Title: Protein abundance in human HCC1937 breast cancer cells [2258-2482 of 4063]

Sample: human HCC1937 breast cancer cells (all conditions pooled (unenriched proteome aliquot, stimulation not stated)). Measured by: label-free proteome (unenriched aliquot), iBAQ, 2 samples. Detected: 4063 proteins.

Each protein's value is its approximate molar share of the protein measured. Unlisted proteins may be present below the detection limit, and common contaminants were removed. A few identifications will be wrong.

• PRNP – Major prion protein [P04156] | 23 ppm, seen in 1 of 2
• ARHGAP35 – Rho GTPase-activating protein 35 [Q9NRY4] | 23 ppm
• NCSTN – Nicastrin [Q92542] | 23 ppm
• MBNL2 – Muscleblind-like protein 2 [Q5VZF2] | 23 ppm
• WASH3P/WASH2P/WASH6P/… – Putative WAS protein family homolog 3 [C4AMC7] | 23 ppm
• BCAT2 – Branched-chain-amino-acid aminotransferase, mitochondrial [O15382] | 23 ppm
• HACD2 – Very-long-chain (3R)-3-hydroxyacyl-CoA dehydratase 2 [Q6Y1H2] | 23 ppm
• BASP1 – Brain acid soluble protein 1 [P80723] | 23 ppm
• SH3BP1 – SH3 domain-binding protein 1 [Q9Y3L3] | 23 ppm
• RAF1 – RAF proto-oncogene serine/threonine-protein kinase [P04049] | 22 ppm
• RBM47 – RNA-binding protein 47 [A0AV96] | 22 ppm
• HIP1R – Huntingtin-interacting protein 1-related protein [O75146] | 22 ppm
• ACADS – Short-chain specific acyl-CoA dehydrogenase, mitochondrial [P16219] | 22 ppm
• APIP – Methylthioribulose-1-phosphate dehydratase [Q96GX9] | 22 ppm, seen in 1 of 2
• CCDC25 – Coiled-coil domain-containing protein 25 [Q86WR0] | 22 ppm
• PPP1CC – Serine/threonine-protein phosphatase PP1-gamma catalytic subunit [P36873] | 22 ppm
• CREB1/CREM – Cyclic AMP-responsive element-binding protein 1 [P16220] | 22 ppm
• B4GALT4 – Beta-1,4-galactosyltransferase 4 [O60513] | 22 ppm
• SOAT1 – Sterol O-acyltransferase 1 [P35610] | 22 ppm
• ELAC2 – Zinc phosphodiesterase ELAC protein 2 [Q9BQ52] | 22 ppm
• VPS4A – Vacuolar protein sorting-associated protein 4A [Q9UN37] | 22 ppm
• PSME3IP1 – PSME3-interacting protein [Q9GZU8] | 22 ppm
• RANBP3 – Ran-binding protein 3 [Q9H6Z4] | 22 ppm
• MYO1E – Unconventional myosin-Ie [Q12965] | 22 ppm
• UAP1L1 – UDP-N-acetylhexosamine pyrophosphorylase-like protein 1 [Q3KQV9] | 22 ppm
• NEDD4 – E3 ubiquitin-protein ligase NEDD4 [P46934] | 22 ppm
• PXN – Paxillin [P49023] | 22 ppm
• LGALSL – Galectin-related protein [Q3ZCW2] | 22 ppm
• RNMT – mRNA cap guanine-N(7) methyltransferase [O43148] | 22 ppm
• NOSIP – Nitric oxide synthase-interacting protein [Q9Y314] | 22 ppm
• FKBPL – FK506-binding protein-like [Q9UIM3] | 22 ppm
• LSG1 – Large subunit GTPase 1 homolog [Q9H089] | 22 ppm
• TNKS1BP1 – 182 kDa tankyrase-1-binding protein [Q9C0C2] | 22 ppm
• ADA – Adenosine deaminase [P00813] | 22 ppm
• ZMAT2 – Zinc finger matrin-type protein 2 [Q96NC0] | 22 ppm, seen in 1 of 2
• EXOSC9 – Exosome complex component RRP45 [Q06265] | 22 ppm
• NOL3 – Nucleolar protein 3 [O60936] | 22 ppm
• BNIP1 – Vesicle transport protein SEC20 [Q12981] | 22 ppm
• NUP210 – Nuclear pore membrane glycoprotein 210 [Q8TEM1] | 22 ppm
• CHERP – Calcium homeostasis endoplasmic reticulum protein [Q8IWX8] | 22 ppm
• EPN1 – Epsin-1 [Q9Y6I3] | 22 ppm
• SEC24A – Protein transport protein Sec24A [O95486] | 22 ppm
• TAF15 – TATA-binding protein-associated factor 2N [Q92804] | 22 ppm, seen in 1 of 2
• ANLN – Anillin [Q9NQW6] | 22 ppm
• PRCP – Lysosomal Pro-X carboxypeptidase [P42785] | 22 ppm
• CNOT1 – CCR4-NOT transcription complex subunit 1 [A5YKK6] | 22 ppm
• CAMK2G – Calcium/calmodulin-dependent protein kinase type II subunit gamma [Q13555] | 21 ppm
• RAD21 – Double-strand-break repair protein rad21 homolog [O60216] | 21 ppm
• XPO7 – Exportin-7 [Q9UIA9] | 21 ppm
• NFKB1 – Nuclear factor NF-kappa-B p105 subunit [P19838] | 21 ppm
• HCCS – Holocytochrome c-type synthase [P53701] | 21 ppm
• HAGH – Hydroxyacylglutathione hydrolase, mitochondrial [Q16775] | 21 ppm
• EXOC3 – Exocyst complex component 3 [O60645] | 21 ppm
• HS1BP3 – HCLS1-binding protein 3 [Q53T59] | 21 ppm
• RP2 – Protein XRP2 [O75695] | 21 ppm
• DRG2 – Developmentally-regulated GTP-binding protein 2 [P55039] | 21 ppm
• OXA1L – Mitochondrial inner membrane protein OXA1L [Q15070] | 21 ppm
• MAN1B1 – Endoplasmic reticulum mannosyl-oligosaccharide 1,2-alpha-mannosidase [Q9UKM7] | 21 ppm
• IGF2BP1 – Insulin-like growth factor 2 mRNA-binding protein 1 [Q9NZI8] | 21 ppm
• PPP1R13B – Apoptosis-stimulating of p53 protein 1 [Q96KQ4] | 21 ppm
• MAVS – Mitochondrial antiviral-signaling protein [Q7Z434] | 21 ppm
• CERS2 – Ceramide synthase 2 [Q96G23] | 21 ppm
• SLC27A1 – Long-chain fatty acid transport protein 1 [Q6PCB7] | 21 ppm
• MCRIP1 – Mapk-regulated corepressor-interacting protein 1 [C9JLW8] | 21 ppm, seen in 1 of 2
• FAM118B – Protein FAM118B [Q9BPY3] | 21 ppm
• SERPINB9 – Serpin B9 [P50453] | 21 ppm, seen in 1 of 2
• UBTF – Nucleolar transcription factor 1 [P17480] | 21 ppm
• DHX30 – ATP-dependent RNA helicase DHX30 [Q7L2E3] | 21 ppm
• CHCHD2/CHCHD2P9 – Coiled-coil-helix-coiled-coil-helix domain-containing protein 2 [Q9Y6H1] | 21 ppm, seen in 1 of 2
• RAB25 – Ras-related protein Rab-25 [P57735] | 21 ppm, seen in 1 of 2
• PRKCD – Protein kinase C delta type [Q05655] | 21 ppm
• PVR – Poliovirus receptor [P15151] | 21 ppm
• CPSF3 – Cleavage and polyadenylation specificity factor subunit 3 [Q9UKF6] | 21 ppm
• ZCRB1 – Zinc finger CCHC-type and RNA-binding motif-containing protein 1 [Q8TBF4] | 21 ppm, seen in 1 of 2
• CRABP1 – Cellular retinoic acid-binding protein 1 [P29762] | 21 ppm
• ZW10 – Centromere/kinetochore protein zw10 homolog [O43264] | 21 ppm
• ARHGEF2 – Rho guanine nucleotide exchange factor 2 [Q92974] | 21 ppm
• RBP7 – Retinoid-binding protein 7 [Q96R05] | 21 ppm, seen in 1 of 2
• TRMT5 – tRNA (guanine(37)-N(1))-methyltransferase [Q32P41] | 21 ppm
• SIL1 – Nucleotide exchange factor SIL1 [Q9H173] | 21 ppm
• C8orf33 – UPF0488 protein C8orf33 [Q9H7E9] | 21 ppm
• UBE2R2 – Ubiquitin-conjugating enzyme E2 R2 [Q712K3] | 21 ppm
• HMCES – Abasic site processing protein HMCES [Q96FZ2] | 21 ppm
• CCNK – Cyclin-K [O75909] | 21 ppm
• LMAN2L – VIP36-like protein [Q9H0V9] | 21 ppm
• EXOC2 – Exocyst complex component 2 [Q96KP1] | 21 ppm
• SH3PXD2A – SH3 and PX domain-containing protein 2A [Q5TCZ1] | 21 ppm
• CD46 – Membrane cofactor protein [P15529] | 21 ppm
• EGFR – Epidermal growth factor receptor [P00533] | 21 ppm
• ENO2 – Gamma-enolase [P09104] | 21 ppm
• SPC25 – Kinetochore protein Spc25 [Q9HBM1] | 21 ppm
• NDUFB3 – NADH dehydrogenase [ubiquinone] 1 beta subcomplex subunit 3 [O43676] | 21 ppm
• NMRAL1 – NmrA-like family domain-containing protein 1 [Q9HBL8] | 21 ppm
• CASK – Peripheral plasma membrane protein CASK [O14936] | 21 ppm
• DYNLL1 – Dynein light chain 1, cytoplasmic [P63167] | 21 ppm
• YAP1 – Transcriptional coactivator YAP1 [P46937] | 21 ppm
• CBX1 – Chromobox protein homolog 1 [P83916] | 21 ppm
• NEK7 – Serine/threonine-protein kinase Nek7 [Q8TDX7] | 21 ppm
• PTPMT1 – Phosphatidylglycerophosphatase and protein-tyrosine phosphatase 1 [Q8WUK0] | 20 ppm
• MYBBP1A – Myb-binding protein 1A [Q9BQG0] | 20 ppm
• SNTB2 – Beta-2-syntrophin [Q13425] | 20 ppm
• TRMT6 – tRNA (adenine(58)-N(1))-methyltransferase non-catalytic subunit TRM6 [Q9UJA5] | 20 ppm
• ADAM10 – Disintegrin and metalloproteinase domain-containing protein 10 [O14672] | 20 ppm
• ETHE1 – Persulfide dioxygenase ETHE1, mitochondrial [O95571] | 20 ppm
• EIF2B4 – Translation initiation factor eIF2B subunit delta [Q9UI10] | 20 ppm
• STRN – Striatin [O43815] | 20 ppm
• C5orf22 – UPF0489 protein C5orf22 [Q49AR2] | 20 ppm
• UBE2T – Ubiquitin-conjugating enzyme E2 T [Q9NPD8] | 20 ppm
• UBA3 – NEDD8-activating enzyme E1 catalytic subunit [Q8TBC4] | 20 ppm
• MED10 – Mediator of RNA polymerase II transcription subunit 10 [Q9BTT4] | 20 ppm
• COPG2 – Coatomer subunit gamma-2 [Q9UBF2] | 20 ppm
• ME2 – NAD-dependent malic enzyme, mitochondrial [P23368] | 20 ppm
• CUL3 – Cullin-3 [Q13618] | 20 ppm
• UBL7 – Ubiquitin-like protein 7 [Q96S82] | 20 ppm
• PPP2R5C – Serine/threonine-protein phosphatase 2A 56 kDa regulatory subunit gamma isoform [Q13362] | 20 ppm
• SNX4 – Sorting nexin-4 [O95219] | 20 ppm
• ZFAND1 – AN1-type zinc finger protein 1 [Q8TCF1] | 20 ppm
• BRI3BP – BRI3-binding protein [Q8WY22] | 20 ppm
• CLCC1 – Chloride channel CLIC-like protein 1 [Q96S66] | 20 ppm
• CRTAP – Cartilage-associated protein [O75718] | 20 ppm
• DDX27 – Probable ATP-dependent RNA helicase DDX27 [Q96GQ7] | 20 ppm
• MYLK – Myosin light chain kinase, smooth muscle [Q15746] | 20 ppm
• NUP214 – Nuclear pore complex protein Nup214 [P35658] | 20 ppm
• NUP50 – Nuclear pore complex protein Nup50 [Q9UKX7] | 20 ppm
• MAP4 – Microtubule-associated protein 4 [P27816] | 20 ppm
• HNRNPH2 – Heterogeneous nuclear ribonucleoprotein H2 [P55795] | 20 ppm
• DNASE2 – Deoxyribonuclease-2-alpha [O00115] | 20 ppm
• CSTF2T – Cleavage stimulation factor subunit 2 tau variant [Q9H0L4] | 20 ppm
• CCS – Copper chaperone for superoxide dismutase [O14618] | 20 ppm, seen in 1 of 2
• MRPS21 – Small ribosomal subunit protein bS21m [P82921] | 20 ppm, seen in 1 of 2
• IKBKB – Inhibitor of nuclear factor kappa-B kinase subunit beta [O14920] | 19 ppm
• DDX23 – Probable ATP-dependent RNA helicase DDX23 [Q9BUQ8] | 19 ppm
• SORT1 – Sortilin [Q99523] | 19 ppm
• TK1 – Thymidine kinase, cytosolic [P04183] | 19 ppm
• ERAP1 – Endoplasmic reticulum aminopeptidase 1 [Q9NZ08] | 19 ppm
• ILK – Scaffold protein ILK [Q13418] | 19 ppm
• CDK5 – Cyclin-dependent kinase 5 [Q00535] | 19 ppm
• RNF14 – E3 ubiquitin-protein ligase RNF14 [Q9UBS8] | 19 ppm
• RAB6B – Ras-related protein Rab-6B [Q9NRW1] | 19 ppm, seen in 1 of 2
• VPS16 – Vacuolar protein sorting-associated protein 16 homolog [Q9H269] | 19 ppm
• SCRN2 – Secernin-2 [Q96FV2] | 19 ppm
• EXOSC3 – Exosome complex component RRP40 [Q9NQT5] | 19 ppm
• LRATD2 – Protein LRATD2 [Q96KN1] | 19 ppm
• CMAS – N-acylneuraminate cytidylyltransferase [Q8NFW8] | 19 ppm
• GMDS – GDP-mannose 4,6 dehydratase [O60547] | 19 ppm
• ANXA7 – Annexin A7 [P20073] | 19 ppm
• SPAG9 – C-Jun-amino-terminal kinase-interacting protein 4 [O60271] | 19 ppm
• SCYL1 – N-terminal kinase-like protein [Q96KG9] | 19 ppm
• CKS2 – Cyclin-dependent kinases regulatory subunit 2 [P33552] | 19 ppm, seen in 1 of 2
• CWF19L1 – CWF19-like protein 1 [Q69YN2] | 19 ppm
• PLEKHF2 – Pleckstrin homology domain-containing family F member 2 [Q9H8W4] | 19 ppm
• INF2 – Inverted formin-2 [Q27J81] | 19 ppm
• RRBP1 – Ribosome-binding protein 1 [Q9P2E9] | 19 ppm
• MRPS26 – Small ribosomal subunit protein mS26 [Q9BYN8] | 19 ppm
• EXOC4 – Exocyst complex component 4 [Q96A65] | 19 ppm
• HOOK1 – Protein Hook homolog 1 [Q9UJC3] | 19 ppm
• ITPR3 – Inositol 1,4,5-trisphosphate-gated calcium channel ITPR3 [Q14573] | 19 ppm
• EMC3 – ER membrane protein complex subunit 3 [Q9P0I2] | 19 ppm
• MAPKAPK2 – MAP kinase-activated protein kinase 2 [P49137] | 19 ppm, seen in 1 of 2
• CNOT3 – CCR4-NOT transcription complex subunit 3 [O75175] | 19 ppm
• HEXA – Beta-hexosaminidase subunit alpha [P06865] | 19 ppm
• USP9X – Ubiquitin carboxyl-terminal hydrolase 9X [Q93008] | 19 ppm
• RHOG – Rho-related GTP-binding protein RhoG [P84095] | 19 ppm
• CIAO2B – Cytosolic iron-sulfur assembly component 2B [Q9Y3D0] | 19 ppm
• RAB27A – Ras-related protein Rab-27A [P51159] | 19 ppm
• CASP8 – Caspase-8 [Q14790] | 19 ppm, seen in 1 of 2
• TAOK3 – Serine/threonine-protein kinase TAO3 [Q9H2K8] | 19 ppm
• GBF1 – Golgi-specific brefeldin A-resistance guanine nucleotide exchange factor 1 [Q92538] | 19 ppm
• TRIP11 – Thyroid receptor-interacting protein 11 [Q15643] | 19 ppm
• PDPK1/PDPK2P – 3-phosphoinositide-dependent protein kinase 1 [O15530] | 19 ppm
• LPP – Lipoma-preferred partner [Q93052] | 19 ppm
• FAM91A1 – Protein FAM91A1 [Q658Y4] | 18 ppm
• PGR – Progesterone receptor [P06401] | 18 ppm, seen in 1 of 2
• MRPS16 – Small ribosomal subunit protein bS16m [Q9Y3D3] | 18 ppm
• HLTF – Helicase-like transcription factor [Q14527] | 18 ppm
• GTPBP1 – GTP-binding protein 1 [O00178] | 18 ppm
• RAB17 – Ras-related protein Rab-17 [Q9H0T7] | 18 ppm
• SETD3 – Actin-histidine N-methyltransferase [Q86TU7] | 18 ppm
• TFAM – Transcription factor A, mitochondrial [Q00059] | 18 ppm
• NUP37 – Nucleoporin Nup37 [Q8NFH4] | 18 ppm
• NAA25 – N-alpha-acetyltransferase 25, NatB auxiliary subunit [Q14CX7] | 18 ppm
• ARHGEF7 – Rho guanine nucleotide exchange factor 7 [Q14155] | 18 ppm
• OSBPL9 – Oxysterol-binding protein-related protein 9 [Q96SU4] | 18 ppm
• PAK1 – Serine/threonine-protein kinase PAK 1 [Q13153] | 18 ppm
• PGP – Glycerol-3-phosphate phosphatase [A6NDG6] | 18 ppm
• ATG5 – Autophagy protein 5 [Q9H1Y0] | 18 ppm
• PPIE – Peptidyl-prolyl cis-trans isomerase E [Q9UNP9] | 18 ppm
• TVP23B/TVP23C – Golgi apparatus membrane protein TVP23 homolog B [Q9NYZ1] | 18 ppm
• PMPCB – Mitochondrial-processing peptidase subunit beta [O75439] | 18 ppm
• RABGAP1 – Rab GTPase-activating protein 1 [Q9Y3P9] | 18 ppm
• LSM12 – Protein LSM12 [Q3MHD2] | 18 ppm
• NDUFB8 – NADH dehydrogenase [ubiquinone] 1 beta subcomplex subunit 8, mitochondrial [O95169] | 18 ppm
• PRIM2 – DNA primase large subunit [P49643] | 18 ppm
• JMJD6 – Bifunctional arginine demethylase and lysyl-hydroxylase JMJD6 [Q6NYC1] | 18 ppm, seen in 1 of 2
• AAMP – Angio-associated migratory cell protein [Q13685] | 18 ppm
• CAB39L – Calcium-binding protein 39-like [Q9H9S4] | 18 ppm
• TRAM1 – Translocating chain-associated membrane protein 1 [Q15629] | 18 ppm
• DNAJC11 – DnaJ homolog subfamily C member 11 [Q9NVH1] | 18 ppm
• GADD45GIP1 – Large ribosomal subunit protein mL64 [Q8TAE8] | 18 ppm
• PLOD3 – Multifunctional procollagen lysine hydroxylase and glycosyltransferase LH3 [O60568] | 18 ppm
• THOC1 – THO complex subunit 1 [Q96FV9] | 18 ppm
• OAS3 – 2'-5'-oligoadenylate synthase 3 [Q9Y6K5] | 18 ppm
• PPP1R12A – Protein phosphatase 1 regulatory subunit 12A [O14974] | 18 ppm
• HSPA4L – Heat shock 70 kDa protein 4L [O95757] | 18 ppm
• CHMP1B – Charged multivesicular body protein 1b [Q7LBR1] | 18 ppm, seen in 1 of 2
• ADAR – Double-stranded RNA-specific adenosine deaminase [P55265] | 18 ppm
• CCDC12 – Coiled-coil domain-containing protein 12 [Q8WUD4] | 18 ppm
• OGFR – Opioid growth factor receptor [Q9NZT2] | 18 ppm
• ATP2B4 – Plasma membrane calcium-transporting ATPase 4 [P23634] | 18 ppm
• C8orf82 – UPF0598 protein C8orf82 [Q6P1X6] | 18 ppm, seen in 1 of 2
• PIH1D1 – PIH1 domain-containing protein 1 [Q9NWS0] | 17 ppm
• UCK2 – Uridine-cytidine kinase 2 [Q9BZX2] | 17 ppm
• VKORC1L1 – Vitamin K epoxide reductase complex subunit 1-like protein 1 [Q8N0U8] | 17 ppm
• CPOX – Oxygen-dependent coproporphyrinogen-III oxidase, mitochondrial [P36551] | 17 ppm
• GRIPAP1 – GRIP1-associated protein 1 [Q4V328] | 17 ppm
• CASP6 – Caspase-6 [P55212] | 17 ppm
• LSM14A – Protein LSM14 homolog A [Q8ND56] | 17 ppm
• PRKAA1 – 5'-AMP-activated protein kinase catalytic subunit alpha-1 [Q13131] | 17 ppm
• EVL – Ena/VASP-like protein [Q9UI08] | 17 ppm
• FECH – Ferrochelatase, mitochondrial [P22830] | 17 ppm
• FAM98A – Protein FAM98A [Q8NCA5] | 17 ppm
• GBE1 – 1,4-alpha-glucan-branching enzyme [Q04446] | 17 ppm
• GYS1 – Glycogen [starch] synthase, muscle [P13807] | 17 ppm
• HCFC1 – Host cell factor 1 [P51610] | 17 ppm
• NCBP2 – Nuclear cap-binding protein subunit 2 [P52298] | 17 ppm, seen in 1 of 2